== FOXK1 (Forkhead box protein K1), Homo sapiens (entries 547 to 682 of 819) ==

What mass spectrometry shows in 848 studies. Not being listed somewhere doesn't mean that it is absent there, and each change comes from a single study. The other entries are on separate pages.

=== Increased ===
  human BT-549 breast cancer cells vs human MCF-10A breast epithelial cells; BT-549 triple-negative breast cancer cells vs non-tumorigenic MCF-10A cells: 8.9-fold (n=9)
  engineered cardiac microtissues from human embryonic stem cell-derived cardiomyocytes and fibroblasts; hESC-macrophage engraftment vs no macrophages, day 3: 1.7-fold (n=7)
  human cerebral organoids derived from stem cells; day 25 vs day 0 of differentiation: 1.6-fold (n=4)
  human cerebral organoids derived from stem cells; day 43 vs day 0 of differentiation: 1.5-fold (n=4)
  human cerebral organoids derived from stem cells; day 70 vs day 0 of differentiation: 1.6-fold (n=4)
  human cerebral organoids derived from stem cells; day 120 vs day 0 of differentiation: 1.7-fold (n=4)
  colon tissue from colorectal cancer patients; colorectal cancer tumor vs adjacent normal tissue: 1.6-fold (n=45)
  colorectal carcinoma tissue vs colorectal adenoma tissue; colorectal cancer vs adenoma: 1.7-fold (n=30)
  10-week cortical organoids differentiated from human induced pluripotent stem cells vs human induced pluripotent stem cells (UCLiOO017-A-1 line); cortical organoids (IDMA medium) vs undifferentiated iPSCs: 2.5-fold (n=3)
  10-week cortical organoids differentiated from human induced pluripotent stem cells vs human induced pluripotent stem cells (UCLiOO017-A-1 line); cortical organoids (BrainPhys medium) vs undifferentiated iPSCs: 2.5-fold (n=3)
  embryoid bodies differentiated from human hi12 iPSCs vs human hi12 induced pluripotent stem cells; embryoid bodies vs iPSCs: 2.2-fold (n=3)
  embryoid bodies differentiated from human H9 embryonic stem cells vs human H9 embryonic stem cells; embryoid body differentiation vs undifferentiated stem cells: 1.4-fold (n=3)
  embryoid bodies differentiated from human HS980 embryonic stem cells vs human HS980 embryonic stem cells; embryoid body differentiation vs undifferentiated stem cells: 1.4-fold (n=3)
  laser-microdissected epithelial cells from human fallopian tube lesions and high-grade serous carcinoma; STIL vs FOXJ1-negative epithelium: 1.5-fold (n=8)
  crude chromatin fraction of human HEK293 cells; heat shock vs control: 2.5-fold (n=3)
  crude chromatin fraction of human HEK293 cells; heat shock followed by recovery vs control: 2.2-fold (n=3)
  hepatic progenitor cells (day 9 of differentiation) derived from human embryonic stem cells; HNF4A DNA-binding domain deletion vs wild type, at day 9: quantified only in Day 9 DBD mutant (n=4)
  human hiPSC-derived Ngn2-induced neurons vs human hiPSCs; Ngn2-induced neurons (18 days) vs hiPSCs: 2.6-fold (n=2)
  H9 human embryonic stem cells differentiating into induced neurons by NGN2 induction; day 2 vs day 0 of neuronal differentiation: 1.9-fold (n=2)
  H9 human embryonic stem cells differentiating into induced neurons by NGN2 induction; day 4 vs day 0 of neuronal differentiation: 2.8-fold (n=2)
  H9 human embryonic stem cells differentiating into induced neurons by NGN2 induction; day 6 vs day 0 of neuronal differentiation: 2.7-fold (n=2)
  H9 human embryonic stem cells differentiating into induced neurons by NGN2 induction; day 8 vs day 0 of neuronal differentiation: 2.5-fold (n=2); this study has 2 more such comparisons
  human iPSC-derived cells carrying doxycycline-inducible NGN2, cultured feeder-free; day 14 of neuronal induction vs undifferentiated iPSCs: 2-fold (n=3)
  human iPSC-derived endothelial cells vs human induced pluripotent stem cells; iPSC-derived endothelial cells (day 21) vs undifferentiated iPSCs: 4.6-fold (n=3)
  human induced pluripotent stem cells differentiated into keratinocytes in culture; passage 0 vs day 17 of differentiation: 1.5-fold (n=5)
  human KOLF2.1J iPSCs differentiated into neurons in culture; day 3 of neuronal differentiation vs undifferentiated iPSCs: 2.7-fold (n=5)
  human KOLF2.1J iPSCs differentiated into neurons in culture; day 14 of neuronal differentiation vs undifferentiated iPSCs: 1.8-fold (n=5)
  human Ff-I01 iPSCs differentiated into hepatocyte-like cells in 2D culture; day 4 of differentiation vs day 0 iPSCs: 2.4-fold (n=2)
  human Ff-I01 iPSCs differentiated into hepatocyte-like cells in 2D culture; day 7 of differentiation vs day 0 iPSCs: 2.8-fold (n=3)
  human Ff-I01 iPSCs differentiated into hepatocyte-like cells in 2D culture; day 9 of differentiation vs day 0 iPSCs: 2.7-fold (n=3)
  human Ff-I01 iPSCs differentiated into hepatocyte-like cells in 2D culture; day 11 of differentiation vs day 0 iPSCs: 2.4-fold (n=3)
  human Ff-I01 iPSCs differentiated into hepatocyte-like cells in 2D culture; day 13 of differentiation vs day 0 iPSCs: 1.9-fold (n=3)
  human Jurkat T cells; activation for 6 h vs unstimulated: 1.6-fold (n=3)
  liver tissue from patients with hepatocellular carcinoma; hepatocellular carcinoma tumor vs adjacent non-tumor tissue: 2.1-fold (n=124)
  human MDA-MB-231 breast cancer cells vs human MCF-10A breast epithelial cells; MDA-MB-231 triple-negative breast cancer cells vs non-tumorigenic MCF-10A cells: 7-fold (n=9)
  human PC-3 prostate cancer cells; long-term zinc treatment vs untreated: 1.7-fold (n=3)
  human pluripotent stem cells differentiating into cerebral organoids; 4 days vs 0 min of differentiation: 1.9-fold (n=4)
  human pluripotent stem cells differentiating into cerebral organoids; 8 days vs 0 min of differentiation: 2.1-fold (n=4)
  human SW620 colorectal adenocarcinoma cells; Pladienolide B (1.5 nM, 48 h) vs untreated: 1.3-fold (n=3)

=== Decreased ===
  primary B cells isolated from human peripheral blood and cultured; EBV infection (14 days) vs uninfected: 1.3-fold (n=3)
  primary B cells isolated from human peripheral blood and cultured; EBV infection (28 days) vs uninfected: 1.6-fold (n=3)
  human HEK293 cells; MRPS31 knockout vs wild type: 1.8-fold (n=4)
  human HMC3 microglial cells; narciclasine (24 h) vs DMSO: 2.5-fold (n=3)
  human HMC3 microglial cells; Torin2 (24 h) vs DMSO: 3.7-fold (n=3)
  human HT-1080 fibrosarcoma cells; miR-940 overexpression vs control pre-miR transfection: 1.5-fold (n=4)
  human Huh7.5 hepatoma cells transduced with lentivirus; Zika virus infection vs mock, in empty-vector control cells: 1.6-fold (n=4)
  human induced pluripotent stem cells 201B7 vs human dermal fibroblasts HDF1388 in culture; iPSC 201B7 vs parental dermal fibroblasts: 3.7-fold (n=3)
  human jejunal enteroids derived from adult stem cells; apical-out suspension culture vs Matrigel culture, both in differentiation medium for 6 days: 3.6-fold (n=4)
  human MCF7 breast cancer cells; STARD7 shRNA knockdown vs control shRNA: 2.3-fold (n=3)
  human MCF7 breast cancer cells; long-term estrogen-deprived (LTED) vs parental, both serum-starved and unstimulated: 1.6-fold (n=3)
  human MCF7 breast cancer cells; long-term estrogen-deprived (LTED) cells in their own estrogen-free medium vs parental cells in normal medium: 1.5-fold (n=3)
  human MDA-MB-231 breast cancer cells; palbociclib (7 days) vs DMSO, in serum-containing medium: 1.7-fold (n=2)
  human MDA-MB-231 breast cancer cells; palbociclib (7 days) vs DMSO, serum-free medium for the last 24 h: 1.7-fold (n=3)
  human ReNcell neural stem cells differentiated into neurons; day 18 vs day 0 of neuronal induction, 2D culture: 1.3-fold (n=2)
  human RPE1 cells arrested in G1 with palbociclib; palbociclib alone (enlarged) vs palbociclib plus Torin1 for 6 days: 1.6-fold (n=3)
  human SH-SY5Y neuroblastoma cells; retinoic acid (7 days) vs vehicle: quantified only in vehicle 7 d (n=3)
  human SH-SY5Y neuroblastoma cells; retinoic acid in 10% FBS for 6 days vs undifferentiated: 2-fold (n=3)
  human SH-SY5Y neuroblastoma cells; retinoic acid then retinoic acid plus TPA in 10% FBS for 6 days vs undifferentiated: 1.6-fold (n=3)
  PMA-differentiated human THP-1 macrophages vs human THP-1 cells; PMA-differentiated M0 macrophages vs undifferentiated THP-1 monocytes: 2-fold (n=3)
  chromatin fraction of human U2OS cells; H2O2 (20 min) vs untreated: 1.9-fold (n=4)
  chromatin fraction of human U2OS cells; H2O2 (60 min) vs untreated: 3.1-fold (n=4)
  human WI-38 fibroblast cells; aging vs control: 2-fold

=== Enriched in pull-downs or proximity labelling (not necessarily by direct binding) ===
  anti-HA pull-downs from human A549 cells expressing HA-tagged viral proteins; HA-SARS-CoV ORF9b pull-down vs control pull-down: 3.2-fold (n=4)
  anti-V5 pull-downs from human A549 cells expressing doxycycline-induced V5-tagged proteins; V5-ATXN1 pull-down vs V5-EGFP pull-down, both after IFNα: quantified only in ATXN1 IFN (n=2)
  antibody pull-downs from live cultured human cells; 2E7 antibody pull-down vs control IgG pull-down, both with in situ crosslinking: quantified only in 2E7 crosslinked (n=2)
  anti-RING1B pull-downs from human fibroblasts vs anti-IgG pull-downs from human fibroblasts; RING1B pull-down vs IgG control, quiescent cells: quantified only in Quiescent RING1B (n=3)
  BioID streptavidin pull-downs of BirA*-GR from human Flp-In T-REx 293 cells vs streptavidin pull-downs of BirA* control from human Flp-In T-REx 293 cells; BirA*-GR pull-down vs BirA* alone, both with dexamethasone: 52-fold (n=2)
  streptavidin pull-downs of biotinylated proteins from human HAP1 cells; TurboID-PARP7 pull-down vs parental cells without TurboID: 9.9-fold (n=3)
  anti-FLAG pull-downs from human HAP1 cells; HDAC1-FLAG pull-down vs control pull-down: 53-fold (n=3)
  nascent DNA iPOND pull-downs from human HCT116 cells; EdU-biotin nascent DNA pull-down vs no biotin-azide control: quantified only in untreated (n=3)
  anti-HA pull-downs from human HEK293 cells; wild-type HA-N-MYC pull-down vs control pull-down: quantified only in WT N-MYC (n=2)
  anti-HA pull-downs from human HEK293 cells; P44L HA-N-MYC pull-down vs control pull-down: quantified only in P44L N-MYC (n=2)
  streptavidin pull-downs of biotinylated proteins from human HEK293 Flp-In T-REx cells expressing FLAG-TurboID constructs; full-length RNPS1-TurboID vs NLS-TurboID control: quantified only in RNPS1 full-length (n=4)
  pull-downs from the nuclear fraction of DSP-crosslinked human HEK293-F cells; anti-CCT3 IP vs mock IgG IP, nuclear fraction: quantified only in nucleus CCT3 (n=4)
  GlcNAz click-chemistry pull-downs from human HEK293T cells; GlcNAz labeling vs no GlcNAz: 5.1-fold (n=3)
  Halo-tag affinity purifications from transiently transfected human 293T cells; Halo-SAP25 del110-119 pull-down vs Halo alone: quantified only in SAP25 del110-119 (n=3)
  Halo-tag affinity purifications from transiently transfected human 293T cells; Halo-SAP25 del21-40 pull-down vs Halo alone: quantified only in SAP25 del21-40 (n=3)
  streptavidin pull-downs of biotinylated proteins from human HEK293T cells; N-terminal BirA-PAX3-FOXO1 proximity labelling vs BirA alone: 19-fold (n=4)
  streptavidin pull-downs of biotinylated proteins from human HEK293T cells; C-terminal BirA-PAX3-FOXO1 proximity labelling vs BirA alone: 17-fold (n=4)
  anti-GFP BiCAP pull-downs from human HEK293T cells co-expressing V1 and V2 constructs; FAM134B BiCAP pull-down vs control vector pull-down: 8.4-fold (n=3)
  streptavidin-bead pull-downs from human HEK293T cell lysate; chromatosome (unmodified H1.2) pull-down vs empty beads: 8.6-fold (n=3)
  streptavidin pull-downs of APEX2-labelled proteins from doxycycline-induced human HEK293T cells expressing APEX2 fusion constructs; TTP zinc-finger mutant-APEX2 pull-down vs GFP-APEX2 control: 3.1-fold (n=3)
  streptavidin pull-downs of biotinylated proteins from live human HEK293T cells expressing APEX2 constructs; APEX2-lamin A fusion vs free APEX2: 2.8-fold (n=4)
  RIME pull-downs from human LNCaP prostate cancer cells; ARNTL pull-down vs IgG, cells treated with enzalutamide for 48 h: quantified only in ARNTL enzalutamide (n=4)
  anti-Flag BAR pull-downs from human MCF7-Tet-Off cells with inducible ERα-Flag; ERα-Flag BAR without doxycycline vs with doxycycline (ERα-Flag silenced): 4.1-fold (n=3)
  streptavidin pull-downs of biotinylated proteins from human MRC-5/hTERT lung fibroblasts expressing TurboID fusions; IRF9-TurboID vs TurboID-GFP, both with IFN-α2 for 20 min: quantified only in IRF9 20 min (n=3)
  neutravidin pull-downs of biotinylated proteins from human NB4 cells expressing BirA ligase; C/EBPα p42-BirA vs BirA alone: 4.3-fold (n=8)
  neutravidin pull-downs of biotinylated proteins from human NB4 cells expressing BirA ligase; C/EBPα p30-BirA vs BirA alone: 2.6-fold (n=4)
  streptavidin pull-downs from human U2OS cell lines stably expressing TurboID constructs; TurboID-PML wild type vs TurboID alone: 3.9-fold (n=3)
  streptavidin pull-downs from human U2OS cell lines stably expressing TurboID constructs; TurboID-PML 3MAS mutant vs TurboID alone: 4.6-fold (n=3)
  streptavidin pull-downs from human U2OS cells expressing myc-BirA* constructs; myc-BirA*-TLE3 proximity labelling vs myc-BirA* alone: 2-fold (n=2)
  streptavidin pull-downs from human U2OS Flp-In T-REx cells expressing TurboID fusions, induced with tetracycline for 24 h; TurboID-Δ133p53β pull-down vs TurboID alone: 2.5-fold (n=3)

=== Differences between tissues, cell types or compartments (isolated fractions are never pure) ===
  Homo sapiens A549 cells; late vs early endosomes, infected without amphotericin B: 1.6-fold higher (n=3)
  Homo sapiens; cultured fibroblasts vs cultured keratinocytes: 4.8-fold higher (n=5)
  Homo sapiens; fibroblasts vs iPSCs: 2.6-fold higher (n=3)
  Homo sapiens; foreskin fibroblasts vs H9 embryonic stem cells: 1.7-fold higher (n=3)
  Homo sapiens; foreskin fibroblasts vs HS980 embryonic stem cells: 1.9-fold higher (n=3)
  Homo sapiens HEK293F cells; nuclear fraction vs cytoplasmic fraction: 2.7-fold higher (n=4)
  human HEK293T cells expressing cleavable epitope-tagged REEP5; microsomes vs cell lysate: 1.4-fold lower (n=3)
  Homo sapiens; hepatic stellate cells vs hepatocytes: 4.2-fold higher (n=3)
  Homo sapiens; HepG2 cells vs PH5CH hepatocytes: 1.9-fold lower (n=3)
  Homo sapiens; HLE cells vs PH5CH hepatocytes: 2-fold lower (n=3)
  Homo sapiens; HT-29 cells vs iPSCs: 2.4-fold higher (n=3)
  Homo sapiens; HUVECs vs iPSCs: 3.2-fold higher (n=3)
  Homo sapiens; hiPS cells vs HEK293 cells, both carrying inducible KRAB-dCas9: 3-fold lower (n=3)
  Homo sapiens; liver sinusoidal endothelial cells vs hepatocytes: 9.2-fold higher (n=3)
  Homo sapiens; PC3 vs 22RV1 cells, both vehicle controls in full medium: 1.6-fold lower (n=2)
  Homo sapiens; RKO cells vs iPSCs: 3.2-fold higher (n=3)
  Homo sapiens; SCC-25 cells vs HSC-6 cells: 1.8-fold higher (n=3)

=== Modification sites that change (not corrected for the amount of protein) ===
  K347 acetylation (P85037): human HAP1 cells; MS-275 (3 µM, 24 h) vs untreated: 1.8-fold higher (n=3)
  K347 acetylation (P85037): human HAP1 cells; HDAC3 knockout with catalytically inactive HDAC3 vs wild type: 1.7-fold higher (n=3)
  S101 phosphorylation (P85037): human 5637 bladder cancer cells; hypoxia and glucose deprivation vs normoxia and glucose-replete: 2.8-fold lower (n=3)
  S101 phosphorylation (P85037): human 59M ovarian cancer cells; CT45 siRNA vs control siRNA, untreated: 1.5-fold lower (n=4)
  S101 phosphorylation (P85037): human 59M ovarian cancer cells; CT45 siRNA vs control siRNA, carboplatin: 1.7-fold lower (n=4)
  S101 phosphorylation (P85037): human NCI-H358 lung cancer cells; MRTX1257 (24 h) vs DMSO: 1.5-fold lower (n=4)
  S101 phosphorylation (P85037): human OVCAR5 ovarian cancer cells; cisplatin for 24 h vs untreated, V5 control cells: 1.5-fold lower (n=4)
  S101 phosphorylation (P85037): human OVCAR5 ovarian cancer cells; cisplatin for 24 h vs untreated, V5-CT45 cells: 2.5-fold lower (n=4)
  S101 phosphorylation (P85037): human PANC-1 pancreatic carcinoma cells; vvDD-IL2 vaccinia virus infection vs mock: 1.6-fold lower (n=4)
  S101 phosphorylation (P85037): human retinal pigment epithelial cells; USP7 inhibitor (4 h) vs untreated: 1.4-fold lower (n=2)
  S101 phosphorylation (P85037): human RPE-1 retinal pigment epithelial cells; DYRK1A(WT)-SFB overexpression vs parental: 2.1-fold higher (n=4)
  S101 phosphorylation (P85037): human RPE-1 retinal pigment epithelial cells; kinase-dead DYRK1A(K188R)-SFB vs wild-type DYRK1A-SFB overexpression: 2.6-fold lower (n=4)
  S101 phosphorylation (P85037): differentiated human SGBS adipocytes at day 12 vs human SGBS preadipocytes; differentiated adipocytes (solvent) vs preadipocytes: 1.8-fold lower (n=4)
  S101 phosphorylation (P85037): human pluripotent stem cells differentiating into cerebral organoids; 4 days vs 0 min of differentiation: 2.1-fold higher (n=4)
  S101 phosphorylation (P85037): human pluripotent stem cells differentiating into cerebral organoids; 8 days vs 0 min of differentiation: 2-fold higher (n=4)
  S213 phosphorylation (P85037): FACS-sorted erythroid cells from in vitro differentiation of human CD34+ hematopoietic stem and progenitor cells; orthochromatic stage vs polychromatophilic stage: 4.3-fold lower (n=4)
  S213 phosphorylation (P85037): human Jurkat T cells; activation for 6 h vs unstimulated: 1.8-fold lower (n=3)
  S213 phosphorylation (P85037): human Jurkat T cells; activation for 18 h vs unstimulated: 1.7-fold lower (n=3)
  S213 phosphorylation (P85037): human PANC-1 pancreatic carcinoma cells; vvDD-IL2 vaccinia virus infection vs mock: 1.9-fold lower (n=4)
  S213 phosphorylation (P85037): human pancreatic ductal adenocarcinoma cells; copanlisib (24 h) vs vehicle control (24 h): 2.3-fold lower (n=3)
  S213 phosphorylation (P85037): human pancreatic ductal adenocarcinoma cells; copanlisib plus subasumstat (24 h) vs vehicle control (24 h): 2.3-fold lower (n=3)
  S213 phosphorylation (P85037): human retinal pigment epithelial cells; USP7 inhibitor (4 h) vs untreated: 1.3-fold lower (n=2)
  S213 phosphorylation (P85037): differentiated human SGBS adipocytes at day 12; 2 µM rosiglitazone vs solvent control: 12-fold higher (n=4)
  S213 phosphorylation (P85037): differentiated human SGBS adipocytes at day 12 vs human SGBS preadipocytes; differentiated adipocytes (solvent) vs preadipocytes: 7.2-fold lower (n=4)
  S213 phosphorylation (P85037): human pluripotent stem cells differentiating into cerebral organoids; 4 days vs 0 min of differentiation: 3.5-fold higher (n=4)
  S213 phosphorylation (P85037): human pluripotent stem cells differentiating into cerebral organoids; 8 days vs 0 min of differentiation: 4.5-fold higher (n=4)
  S213 phosphorylation (P85037): human SW837 colorectal cancer cells; MRTX1257 (72 h) vs DMSO: 1.5-fold higher (n=4)